**Arsenite methyltransferase (as3mt), Danio rerio**

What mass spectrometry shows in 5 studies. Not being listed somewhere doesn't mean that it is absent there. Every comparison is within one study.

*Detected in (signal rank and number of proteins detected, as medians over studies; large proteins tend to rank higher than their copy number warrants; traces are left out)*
liver	no. 1000 of 5200 (1 study)
sperm	no. 2100 of 4700 (1 study)
atrium	no. 2400 of 5300 (1 study)
ventricle	no. 2400 of 5000 (1 study)
larval trunk	no. 3200 of 6800 (1 study)

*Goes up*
zebrafish PAC2 embryonic cell line cultured cells; day 18 (early stationary phase) vs day 7 (mid-exponential phase): 1.5× (n=3)